## Paracoccidioides brasiliensis PADG_08118 Hsp72-like protein

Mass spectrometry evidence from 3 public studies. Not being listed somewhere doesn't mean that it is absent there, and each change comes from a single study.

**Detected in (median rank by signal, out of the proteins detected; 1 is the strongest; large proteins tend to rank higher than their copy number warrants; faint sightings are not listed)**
  yeast cells  rank 3 of 1200 (1 study)
  cultured cells  rank 4 of 1000 (2 studies, 1 to 7)

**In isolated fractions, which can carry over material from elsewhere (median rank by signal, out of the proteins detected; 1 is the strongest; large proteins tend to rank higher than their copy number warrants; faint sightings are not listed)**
  cultured cells, extracellular vesicles  rank 19 of 660 (1 study)